Title: PC 25:0

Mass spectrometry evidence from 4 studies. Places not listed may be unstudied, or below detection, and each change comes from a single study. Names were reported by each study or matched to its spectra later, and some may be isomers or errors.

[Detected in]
  blood plasma (Homo sapiens): 1 study
  blood (Homo sapiens): 1 study
  kidney (Mus musculus): 1 study
  lung airways (Mus musculus): 1 study